== PPP5C, Serine/threonine-protein phosphatase, Bos taurus ==

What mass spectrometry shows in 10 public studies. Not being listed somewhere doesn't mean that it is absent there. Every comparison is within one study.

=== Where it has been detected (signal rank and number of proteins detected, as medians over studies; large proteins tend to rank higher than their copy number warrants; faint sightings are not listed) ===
- arcuate nucleus — rank 600 of 4300 (1 study)
- oocytes — rank 290 of 840 (1 study)
- kidney — rank 1100 of 5200 (1 study)
- 8-12 cell embryo — rank 670 of 1600 (1 study)
- submandibular gland — rank 1100 of 3100 (1 study)
- embryo — rank 860 of 1700 (1 study)
- rumen epithelium — rank 1200 of 3000 (1 study)
- anterior pituitary — rank 1400 of 3800 (1 study)
- myoblasts — rank 1600 of 4800 (1 study)
- 4-6 cell embryo — rank 1000 of 1600 (1 study)
- testis — rank 1900 of 4400 (1 study)